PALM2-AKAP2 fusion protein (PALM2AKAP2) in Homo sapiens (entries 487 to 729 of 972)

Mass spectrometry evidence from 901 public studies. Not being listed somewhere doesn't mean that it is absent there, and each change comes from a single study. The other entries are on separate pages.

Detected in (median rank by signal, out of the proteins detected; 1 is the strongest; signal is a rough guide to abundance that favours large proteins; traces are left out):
macrophages | #2600 of 3900 (1 study)
ChiPS4 cells | #2600 of 3900 (1 study)
cultured cancer cells | #3800 of 8300 (1 study)
PLB-985 cells | #3200 of 5900 (1 study)
mature monocyte-derived dendritic cells (Homo sapiens with human herpesvirus 1) | #2600 of 3800 (1 study)
SKM-1 cells | #3300 of 6000 (1 study)
colon cancer cells | #3300 of 6100 (1 study)
iPSC-derived microglia | #3400 of 6500 (1 study)
HepG2 cells | #3600 of 7200 (15 studies, middle half 2400 to 4200)
HT-29 cells | #3700 of 7100 (2 studies, 3500 to 3900)
occipital artery | #2800 of 4200 (1 study)
RS4;11 cells | #3300 of 5800 (1 study)
medulloblastoma | #3900 of 7700 (2 studies, 3300 to 4500)
SW620 cells | #3700 of 6800 (3 studies, 3200 to 3700)
A549 cells (Homo sapiens with Influenza B virus) | #3300 of 5300 (1 study)
NCI-H292 cells | #3500 of 6000 (1 study)
A375R cells | #3400 of 5600 (1 study)
OVCAR-3 cells | #4300 of 8700 (2 studies)
HEK293T cells | #3800 of 6700 (16 studies, middle half 3100 to 3900)
cerebral organoids | #3900 of 6900 (2 studies, 2400 to 5400)
THP-1 macrophages | #3500 of 5500 (3 studies, 3100 to 4500)
CaOV3 cells | #3300 of 5000 (1 study)
pancreas | #3500 of 5500 (2 studies, 2800 to 4200)
T47D cells | #3600 of 5600 (3 studies, 2300 to 3900)
PANC-1 cells | #4100 of 7200 (2 studies, 3400 to 4700)
iPSC-derived midbrain progenitor cells | #4000 of 6700 (1 study)
HEK293 Flp-In cells | #4500 of 8400 (1 study)
A549 cells (Homo sapiens with Simian adenovirus Y25 with Severe acute respiratory syndrome coronavirus 2) | #3900 of 6400 (1 study)
CD8+ CAR-T cells | #3900 of 6400 (1 study)
colorectal cancer organoids | #3900 of 6200 (1 study)
exocrine pancreas parenchyma | #3800 of 5900 (1 study)
medulloblastoma tumor | #4500 of 8300 (1 study)
differentiated neural progenitor cells | #3800 of 5900 (1 study)
NCI-H660 cells | #4800 of 9500 (1 study)
SK-N-BE(2) cells | #3900 of 6000 (1 study)
PEO1 cells | #4000 of 6300 (1 study)
HAP1 cells | #4300 of 7200 (3 studies, 2800 to 4600)
SK-BR-3 cells | #3800 of 5600 (1 study)
A549 cells (Homo sapiens with Human adenovirus C serotype 5) | #3800 of 5600 (1 study)
Ewing sarcoma xenograft tumors (Homo sapiens with Mus musculus) | #3800 of 5600 (1 study)
LP-1 cells | #4600 of 8100 (1 study)
SK-N-BE(2) cells (Homo sapiens with Human alphaherpesvirus 3) | #3800 of 5600 (1 study)
THP-1 macrophages (Homo sapiens with Vaccinia virus) | #4500 of 7200 (1 study)
T-REx-293 cells | #5100 of 8900 (1 study)
iPSC-derived macrophages | #5700 of 9100 (1 study)
colon organoids | #5100 of 7400 (1 study)
D283 Med cells | #5800 of 9600 (1 study)
leukemic stem/progenitor cells | #5300 of 7800 (1 study)
mobilized peripheral blood CD34+ cells | #5500 of 8300 (1 study)
COR-L24 cells | #5700 of 8500 (1 study)
SNU-C5 cells (Homo sapiens with Escherichia coli) | #6200 of 9100 (1 study)
iPSC-derived dopaminergic neurons | #6000 of 8800 (1 study)

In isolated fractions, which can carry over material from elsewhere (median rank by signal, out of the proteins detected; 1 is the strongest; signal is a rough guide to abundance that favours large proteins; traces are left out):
fibroblasts, nucleus (Homo sapiens with Murine respirovirus) | #270 of 6600 (1 study)
fibroblasts, nucleus | #280 of 6600 (1 study)
MCF-12F cells, mitochondria | #160 of 2100 (1 study)
cancer-associated myofibroblasts, culture medium | #130 of 1000 (1 study)
U2OS cells, microtubule-enriched residue | #260 of 2800 (1 study)
fibroblasts, organelles (Homo sapiens with Murine respirovirus) | #440 of 6700 (1 study)
Huh7 cells, nucleus | #380 of 4200 (1 study)
PC-3 cells, membranes | #400 of 4600 (1 study)
fibroblasts, organelles | #500 of 6700 (1 study)
BEAS-2B cells, nucleus | #460 of 3600 (1 study)
cancer-associated fibroblasts, culture medium | #500 of 4100 (1 study)
iPSC-derived cardiac fibroblast matrix, decellularized extracellular matrix | #610 of 5700 (1 study)
fibroblasts, mitochondria | #390 of 2300 (1 study)
engineered vascular tissue, ECM-enriched extract (guanidine) | #720 of 7800 (1 study)
hippocampus, lysis buffer extract | #570 of 4300 (1 study)
foreskin fibroblasts, cytoplasm | #670 of 5900 (1 study)
pancreatic stellate cells, culture medium | #420 of 2100 (1 study)
MDA-MB-231 cells, nucleus | #660 of 4600 (1 study)
fibroblasts, cytosol | #820 of 6100 (1 study)
engineered vascular tissue, soluble extract | #950 of 8100 (1 study)
fibroblasts, cytosol (Homo sapiens with Murine respirovirus) | #840 of 5900 (1 study)
colorectal cancer cell lines, culture medium | #700 of 4100 (1 study)
MDA-MB-231 cells, sheddome supernatant | #500 of 2100 (1 study)
cerebral cortex, microvessels | #900 of 6100 (1 study)
Jurkat cells, extracellular vesicles | #810 of 4600 (1 study)
HS-5 cells, culture medium | #530 of 1900 (1 study)
hippocampus, RIPA buffer extract | #800 of 4200 (1 study)
adipocytes, mitochondria | #560 of 2000 (1 study)
RPE1 cells, DNA-protein cross-links | #600 of 2200 (1 study)
foreskin fibroblasts, nucleus | #910 of 4500 (1 study)
HBEC34-KT cells, culture medium | #1100 of 5000 (1 study)
neuroblastoma xenograft, plasma membrane | #1000 of 4200 (1 study)
lung cancer cell lines, culture medium | #1000 of 4100 (1 study)
A549 cells, early endosomes (Homo sapiens with Influenza A virus) | #1400 of 7400 (1 study)
rhabdomyosarcoma cells, membranes | #1100 of 4500 (1 study)
vascular smooth muscle cells, extracellular vesicles | #1100 of 3900 (1 study)
pancreatic cancer cell lines, culture medium | #1200 of 4100 (1 study)
RPE1 cells, chromatin | #1300 of 4600 (1 study)
IMR-90 cells, soluble fraction | #1800 of 7100 (1 study)
IMR-90 cells, insoluble fraction | #1800 of 7300 (1 study)
glioblastoma cells, mitochondria-associated membranes | #2200 of 7500 (1 study)

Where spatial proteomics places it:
cytoplasm (UniProt gives apical cell membrane) | MRC-5 cells, fibroblasts
plasma membrane | HFFF2 cells, HEK293 cells, THP-1 cells

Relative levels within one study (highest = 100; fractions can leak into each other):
thyroid cancer cells 100, pleura cancer cell lines 68, central nervous system cancer cell lines 42, autonomic ganglia cancer cell lines 39, down to large intestine cancer cell lines 14
hCMEC/D3 cells plasma membrane 100, HBMEC/ciB cells plasma membrane 54, hCMEC/D3 cells crude membranes 51, HBMEC/ciB cells crude membranes 31
HCC1143 cells 100, BT-20 cells 45, SUM149PT cells 27, HCC38 cells 26, down to MCF7 cells 9
MDA-MB-231 cells 100, BT-549 cells 53, MDA-MB-468 cells 47, HCC1937 cells 40, down to HCC2157 cells 21
hepatic stellate cells 100, liver sinusoidal endothelial cells 62, hepatocytes 61, Kupffer cells 7
foreskin fibroblasts 100, embryoid bodies 25, induced pluripotent stem cells 19
induced pluripotent stem cells 100, RKO cells 85, HT-29 cells 25
foreskin fibroblasts 100, embryoid bodies 45, embryonic stem cells 34
foreskin fibroblasts 100, embryoid bodies 82, embryonic stem cells 38
U-937 cells 100, UT-7 cells 63, OCI-AML5 cells 50, OCI-AML2 cells 39, down to HEL92.1.7 cells 2
RPMI-7951 cells 100, G-361 cells 42, A375 cells 27, SK-MEL-1 cells 17, down to SK-MEL-3 cells 2
SU.86.86 cells 100, KYSE-270 cells 67, TT cells 34, COR-L24 cells 3
foreskin fibroblasts 100
HUVEC 100, iPSC-derived endothelial cells 38, induced pluripotent stem cells 9
fractions of trophectoderm stem cells: whole 100, extracellular vesicles 44, nanovesicles 37
white adipose tissue 100, adipocytes 89, stromal vascular fraction 32
U2OS cells 100, RPE1 cells 84, HCT116 cells 23, HEK293T cells 16
HuH-6 cells 100, PH5CH hepatocytes 60, SNU-387 cells 57, Huh7 cells 56, down to PLC/PRF/5 cells 8
SK-MEL-147 cells 100, BLM cells 66, LPS141 cells 65, NCI-H1975 cells 65, down to NCI-H2030 cells 12
cancer-associated fibroblasts culture medium 100, colorectal cancer cell lines culture medium 73, lung cancer cell lines culture medium 50, pancreatic cancer cell lines culture medium 36
SW1990 cells 100, AsPC-1 cells 95, Panc 10.05 cells 86, HPAC cells 60, down to MIA PaCa-2 cells 4
GAMG cells 100, U2OS cells 99, HEK293 cells 50, A549 cells 17, down to LNCaP cells 1
Huh-6 cells 100, PH5CH-LTm cells 61, PH5CH cells 59, SNU-387 cells 56, down to PLC/PRF/5 cells 8
NCI-H1975 cells culture medium 100, NCI-H23 cells culture medium 38, NCI-H1437 cells culture medium 32
GIN31 cells 100, GIN8 cells 56, astrocytes 52
GIN31 cells membranes 100, astrocytes membranes 77, GIN8 cells membranes 71, GIN28 cells membranes 38
pancreatic stellate cells 100, PANC-1 and stellate cell co-culture 47, PANC-1 cells 16
pancreatic stellate cells 100, PANC-1 and stellate cell co-culture 19, PANC-1 cells 4
ES-2 cells 100, JHOC-5 cells 98, KURAMOCHI cells 58, SK-OV-3 cells 37, down to IGROV1 cells 10
fractions of neural stem cells: nucleus 100, whole 45, cytosol 35
MDA-MB-231 cells 100, BT-549 cells 77, MCF10A cells 26

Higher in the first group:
dBET6-resistant vs parental [human A1847 ovarian cancer cells]: 1.6-fold (n=4)
gemcitabine (20 nM, 24 h) vs untreated [human A375 melanoma cells]: 1.8-fold (n=3)
dexamethasone (1 µM, 48 h) vs untreated [human A549 lung adenocarcinoma cells]: 2.3-fold (n=4)
SARS-CoV-2 infection (24 h) vs uninfected [human A549-ACE2 cells]: 1.5-fold (n=2)
doxycycline-induced EWSR1-FLI1 knockdown vs untreated [human A673 Ewing sarcoma cells with doxycycline-inducible EWSR1-FLI1 shRNA]: 1.8-fold (n=3)
Alzheimer's disease vs age-matched controls [angular gyrus of human brain, sarkosyl-insoluble fraction]: 1.8-fold (n=44)
5 µM CdCl2 (24 h) vs untreated [human BEAS-2B bronchial epithelial cells]: 4.9-fold (n=6)
BT-549 triple-negative breast cancer cells vs non-tumorigenic MCF-10A cells [human BT-549 breast cancer cells vs human MCF-10A breast epithelial cells]: 3.1-fold (n=9)
24 h after BCR stimulation vs before stimulation [primary chronic lymphocytic leukemia B cells from peripheral blood of patients, cultured ex vivo]: 1.7-fold (n=6)
48 h after BCR stimulation vs before stimulation [primary chronic lymphocytic leukemia B cells from peripheral blood of patients, cultured ex vivo]: 2.4-fold (n=6)
96 h after BCR stimulation vs before stimulation [primary chronic lymphocytic leukemia B cells from peripheral blood of patients, cultured ex vivo]: 3-fold (n=6)
embryoid body differentiation vs undifferentiated stem cells [embryoid bodies differentiated from human HS980 embryonic stem cells vs human HS980 embryonic stem cells]: 2.2-fold (n=3)
neoplastic parenchyma vs histologically healthy acinar parenchyma [microdissected parenchymal regions of pancreas from pancreatic ductal adenocarcinoma patients]: 3.3-fold (n=9)
5 µM DDI199 (48 h) vs untreated [patient-derived GNS166 glioma stem cells]: 1.9-fold (n=3)
5 µM FRB44 vs untreated [patient-derived GNS166 glioma stem cells cultured as adherent neural stem cell cultures]: 1.9-fold (n=4)
5 µM FRB56 vs untreated [patient-derived GNS166 glioma stem cells cultured as adherent neural stem cell cultures]: 1.8-fold (n=4)
YRDC knockdown vs control knockdown, both in high threonine medium [human GSC456 glioblastoma stem cells]: 1.6-fold (n=4)
TGFB1 (10 ng/mL, 48 h) vs untreated [human HCCLM3 hepatocellular carcinoma cells]: 5.2-fold (n=3)
HA-tagged Orf9b expression vs mock, in TOM70 knockdown cells [human HEK293 cells grown on galactose medium]: quantified only in KD Orf9b (n=4)
ATP5F1B knockout vs wild type [human HEK293 cells]: 1.9-fold (n=3)
SDHA knockout vs control [human HEK293 cells]: 2.4-fold (n=3)
hypoxia (1% O2, 1 week) vs normoxia (21% O2) [human HEK293 wild-type cells]: 2.2-fold (n=3)
PSTK knockout vs wild type [human HT-1080 cells]: 1.5-fold (n=5)
PHD2 and GSTP1 double knockout vs control [human HT29 colorectal cancer cells]: 1.8-fold (n=3)
ionizing radiation-induced senescence vs proliferating cells [human hTERT RPE-1 retinal pigment epithelial cells]: 2.5-fold (n=4)
interferon gamma vs untreated [cultured human umbilical vein endothelial cells]: 1.6-fold (n=3)
replicative senescent vs proliferative [NP-40-soluble fraction of human IMR90 lung fibroblasts]: 1.9-fold (n=4)
replicative senescent vs proliferative, both ATP-supplemented [NP-40-soluble fraction of human IMR90 lung fibroblasts]: 1.7-fold (n=4)
replicative senescent vs proliferative [total lysate of human IMR90 lung fibroblasts]: 1.8-fold (n=4)
induced hepatocytes vs iPSCs, both control [induced hepatocytes differentiated from human iPSCs in culture vs human induced pluripotent stem cells]: 5.1-fold (n=5)
Ngn2-induced neurons (18 days) vs hiPSCs [human hiPSC-derived Ngn2-induced neurons vs human hiPSCs]: 16-fold (n=2)
differentiation time point 10 vs time point 1 [human iPSC-derived NGN2-induced glutamatergic neurons]: 2.5-fold (n=2)
day 1 vs day 0 of neuronal differentiation [H9 human embryonic stem cells differentiating into induced neurons by NGN2 induction]: 1.9-fold (n=2)
day 2 vs day 0 of neuronal differentiation [H9 human embryonic stem cells differentiating into induced neurons by NGN2 induction]: 2.1-fold (n=2)
day 4 vs day 0 of neuronal differentiation [H9 human embryonic stem cells differentiating into induced neurons by NGN2 induction]: 2.2-fold (n=2)
day 6 vs day 0 of neuronal differentiation [H9 human embryonic stem cells differentiating into induced neurons by NGN2 induction]: 2.7-fold (n=2); this study has 3 more such comparisons
9 days of differentiation vs undifferentiated iPSCs [human iPSC-derived NGN2-induced glial-free excitatory neurons (igNeurons) differentiated from iPSCs]: 2-fold (n=3)
day 40 neurons vs undifferentiated iPSCs [human iPSC-derived NGN2-induced glial-free excitatory neurons (igNeurons) differentiated from iPSCs]: 6-fold (n=3)
pro-fibrotic conditions (no bFGF, higher seeding density) vs control (bFGF) [decellularized extracellular matrix deposited by iPSC-derived cardiac fibroblasts]: 1.8-fold (n=3)
day 60 vs day 5 of maturation, wild type [human iPSC-derived cardiomyocytes]: 7.6-fold (n=3)
iPSC-derived endothelial cells (day 21) vs undifferentiated iPSCs [human iPSC-derived endothelial cells vs human induced pluripotent stem cells]: 4.1-fold (n=3)
day 17 of differentiation vs day 0 [human induced pluripotent stem cells differentiated into keratinocytes in culture]: 2.4-fold (n=5)
IFNγ plus LPS (48 h) vs untreated [macrophages differentiated from human induced pluripotent stem cells]: quantified only in M1 IFNγ+LPS (n=3)
day 1 vs day 0 of doxycycline-induced NGN3 differentiation [human NGN3-inducible iPSC-derived neurons (NGN3m line) differentiated in culture]: 1.5-fold (n=3)
day 13 of differentiation vs day 0 iPSCs [human Ff-I01 iPSCs differentiated into hepatocyte-like cells in 2D culture]: 2.8-fold (n=3)
day 17 of differentiation vs day 0 iPSCs [human Ff-I01 iPSCs differentiated into hepatocyte-like cells in 2D culture]: 6.6-fold (n=2)
day 21 of differentiation vs day 0 iPSCs [human Ff-I01 iPSCs differentiated into hepatocyte-like cells in 2D culture]: 4.6-fold (n=3)
erdafitinib-resistant vs parental [human JMSU1 bladder cancer cells]: 2.4-fold (n=3)
chronic BRAF-inhibitor resistant vs parental, both DMSO-treated [human K029A melanoma cells]: 1.3-fold (n=3)
imatinib-resistant ImR vs parental K562, both drug-free [human K562 chronic myeloid leukemia cells and their imatinib-resistant derivative ImR]: 5.8-fold (n=4)
chromophobe renal cell carcinoma tumour vs adjacent healthy kidney tissue [adjacent non-tumour kidney tissue from patients with chromophobe renal cell carcinoma]: 2-fold (n=10)
M1 macrophages vs monocytes [monocyte-derived myeloid cells from healthy human blood donors vs monocytes from healthy human blood donors]: 2.8-fold (n=3)
doxycycline-induced expanded PABPN1 (Ala16) vs vehicle [cytosolic fraction of human MB135 myoblasts with inducible PABPN1 Ala16]: 1.6-fold (n=3)
TGF-β1 (10 days) vs untreated [human MCF10A cells]: 2.1-fold (n=2)
co-culture with neural progenitor cells vs spheroids alone [human MCF-7 breast cancer cells FACS-sorted from 3D spheroids]: 1.5-fold (n=4)
palbociclib (7 days) vs DMSO, serum-free medium for the last 24 h [human MDA-MB-231 breast cancer cells]: 1.4-fold (n=3)
palbociclib (7 days) vs DMSO [serum-free culture medium of human MDA-MB-231 breast cancer cells]: 1.7-fold (n=3)
MDA-MB-231 triple-negative breast cancer cells vs non-tumorigenic MCF-10A cells [human MDA-MB-231 breast cancer cells vs human MCF-10A breast epithelial cells]: 3.9-fold (n=9)
radioresistant vs parental (radiosensitive) [human MDA-MB-231 triple-negative breast cancer cells]: 1.6-fold (n=3)
PMA (96 h) vs untreated [human MO3.13 oligodendroglial cell line]: 2.2-fold (n=3)
PMA vs untreated [human MO3.13 oligodendroglial cell line]: 2.7-fold (n=3)
M1 polarization (LPS + IFN-gamma) vs M2 polarization (IL-4 + IL-13) [in vitro polarized macrophages derived from blood monocytes of healthy donors]: 2.1-fold (n=3)
IGF1 supplementation vs none, day 5 of differentiation [primary human myotubes differentiated in culture from skeletal muscle myoblasts in serum-free medium]: 1.6-fold (n=4)
day 10 vs day 1 of differentiation, without IGF1 [primary human myotubes differentiated in culture from skeletal muscle myoblasts in serum-free medium]: 2.3-fold (n=4)
day 10 vs day 1 of differentiation, with IGF1 [primary human myotubes differentiated in culture from skeletal muscle myoblasts in serum-free medium]: 3.2-fold (n=4)
neural progenitor cells vs pluripotent stem cells [neural progenitor cells differentiated from human induced pluripotent stem cells vs human induced pluripotent stem cells]: 2-fold (n=6)
radioresistant OE33R vs parental radiosensitive OE33P [human OE33 oesophageal adenocarcinoma cells]: 1.9-fold (n=4)
500 nM brequinar (7 days) vs DMSO [human PaTu-8902 pancreatic cancer cells]: 1.7-fold (n=3)
5 uM brequinar (7 days) vs DMSO [human PaTu-8902 pancreatic cancer cells]: 1.9-fold (n=3)
PC3 prostate cancer cells vs benign RWPE-1 cells, both in MEM [human PC3 prostate cancer cells vs human RWPE-1 benign prostate epithelial cells]: 1.8-fold (n=3)
doxycycline-induced EWSR1-FLI1 knockdown vs untreated [human POE Ewing sarcoma cells with doxycycline-inducible EWSR1-FLI1 shRNA]: 1.8-fold (n=3)
12 h after enzymatic dissociation vs undissociated monolayer [human induced pluripotent stem cell-derived retinal pigment epithelium monolayers]: 1.6-fold (n=3)
48 h after enzymatic dissociation vs undissociated monolayer [human induced pluripotent stem cell-derived retinal pigment epithelium monolayers]: 1.6-fold (n=3)
HFrEF with right ventricular dysfunction vs non-failing donor hearts [right ventricular myocardium of human hearts]: 1.8-fold (n=10)
palbociclib alone (enlarged) vs palbociclib plus Torin1 for 6 days [human RPE1 cells arrested in G1 with palbociclib]: 1.4-fold (n=3)
enlarged cells vs contact-inhibited cells, both in palbociclib for 6 days [human RPE1 cells arrested in G1 with palbociclib]: 1.9-fold (n=3)
500 nM decitabine vs untreated [human SKOV3-IP1 ovarian cancer cells]: 2.6-fold (n=3)
DOT1L inhibitor vs DMSO [human SU-DHL-6 diffuse large B cell lymphoma cells]: 1.6-fold (n=4)
EZH2 inhibitor vs DMSO [human SU-DHL-6 diffuse large B cell lymphoma cells]: 1.5-fold (n=4)
DOT1L inhibitor plus EZH2 inhibitor vs DMSO [human SU-DHL-6 diffuse large B cell lymphoma cells]: 2.4-fold (n=4)
MZ1-resistant vs parental [human SUM159 breast cancer cells]: 2.5-fold (n=4)
day 90 vs day 60 [intact dorsal forebrain-enriched telencephalic organoids grown from human H9 embryonic stem cells]: 1.6-fold (n=3)
LPS (100 ng/ml, 8 h) vs unstimulated [PMA-differentiated human THP-1 cells expressing dCas9-KRAB (CRISPRi)]: 3.1-fold (n=6)
LPS + IFNγ (48 h) vs PBS control [PMA-differentiated human THP-1 macrophages]: 12-fold (n=4)
2% DMSO vs N2B27 medium without DMSO [human naive pluripotent stem cells differentiated in 2D culture toward trophectoderm]: 2.1-fold
temozolomide for 3 days vs untreated [human U251 glioblastoma cells under continuous temozolomide treatment]: 1.6-fold (n=5)
temozolomide for 6 days vs untreated [human U251 glioblastoma cells under continuous temozolomide treatment]: 2.2-fold (n=5)
temozolomide for 10 days vs untreated [human U251 glioblastoma cells under continuous temozolomide treatment]: 1.9-fold (n=5)
temozolomide for 13 days vs untreated [human U251 glioblastoma cells under continuous temozolomide treatment]: 1.6-fold (n=5)
TBXT-inhibiting DARPin D4 vs control DARPin E3_5, both with non-targeting sgRNA [human UM-Chor1 chordoma cells expressing Cas9]: 2.3-fold (n=3)
TBXT-inhibiting DARPin D4 vs control DARPin E3_5, both with IGFBP3 knockout [human UM-Chor1 chordoma cells expressing Cas9]: 2.2-fold (n=3)
aging vs control [human WI-38 fibroblast cells]: 2.6-fold

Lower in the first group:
22Rv1 prostate cancer cells vs benign RWPE-1 cells, both in MEM [human 22Rv1 prostate cancer cells vs human RWPE-1 benign prostate epithelial cells]: quantified only in RWPE-1 MEM (n=3)
adrenocortical tumour vs normal adrenal tissue [adrenal gland tissue from children]: 1.9-fold (n=32)
EBV infection (28 days) vs uninfected [primary B cells isolated from human peripheral blood and cultured]: 1.7-fold (n=3)
adipogenic differentiation (14 days) vs undifferentiated [human bone marrow-derived mesenchymal stromal cells expanded in culture]: 2.1-fold (n=5)
triple-negative breast tumor vs matched adjacent non-tumor tissue [surgically resected breast tissue from patients with triple-negative breast cancer]: 1.6-fold (n=9)
STBD1 siRNA knockdown vs control siRNA [human clear cell renal cell carcinoma (ccRCC) cell line cells]: 3.1-fold (n=3)
neurons vs neural progenitor cells [cortical neurons differentiated from human induced pluripotent stem cells vs neural progenitor cells differentiated from human induced pluripotent stem cells]: quantified only in NPC (n=6)
cortical organoids (IDMA medium) vs undifferentiated iPSCs [10-week cortical organoids differentiated from human induced pluripotent stem cells vs human induced pluripotent stem cells (UCLiOO017-A-1 line)]: 2.3-fold (n=3)
cortical organoids (BrainPhys medium) vs undifferentiated iPSCs [10-week cortical organoids differentiated from human induced pluripotent stem cells vs human induced pluripotent stem cells (UCLiOO017-A-1 line)]: 5.1-fold (n=3)
FBL knockdown vs scrambled control, 96 h [cultured human cells]: 1.4-fold (n=3)
conversion into adipocyte-like cells vs non-converted fibroblasts [normal human dermal fibroblasts cultured in vitro]: 1.9-fold (n=6)
14 days of differentiation (PBS) vs undifferentiated [human neural stem cells differentiated in culture for 14 days vs human neural stem cells in culture]: 3.2-fold (n=3)
90 days of differentiation vs undifferentiated stem cells [human neocortex-derived neuroepithelial stem cell cultures]: 1.9-fold (n=3)
Barrett's esophagus vs normal esophagus [esophageal biopsies from humans]: 2.4-fold (n=5)
chronic heat stress 39 °C for 4 days vs 37 °C, Hsp90α knockout [human HEK293T cells]: 1.5-fold (n=3)
MG132 vs DMSO in complete medium [human HEK293T cells]: 1.6-fold (n=4)
MG132 vs DMSO in cysteine-free medium [human HEK293T cells]: 1.7-fold (n=4)
HNF4A DNA-binding domain deletion vs wild type, at day 9 [hepatic progenitor cells (day 9 of differentiation) derived from human embryonic stem cells]: 10-fold (n=4)
HNF4A SUMO consensus motif mutant (K365R, D367A) vs wild type, at day 9 [hepatic progenitor cells (day 9 of differentiation) derived from human embryonic stem cells]: 1.6-fold (n=4)
HNF4A DNA-binding domain deletion vs wild type, at day 16 [immature hepatocytes (day 16 of differentiation) derived from human embryonic stem cells]: 2.9-fold (n=4)
serum-free substitute vs fetal bovine serum at seeding, 2 weeks culture [3D spheroids of primary human hepatocytes]: quantified only in FBS week 2 (n=4)
venetoclax-azacitidine resistant subline vs parental [human HL-60 acute myeloid leukemia cells]: 2.5-fold (n=4)
CD44 siRNA knockdown vs control [human Hs578T breast cancer cells]: 1.7-fold (n=3)
miR-940 overexpression vs control pre-miR transfection [human HT-1080 fibrosarcoma cells]: 1.8-fold (n=4)
RSL3 vs vehicle (DMSO) [human HT-1080 fibrosarcoma cells]: 1.4-fold (n=3)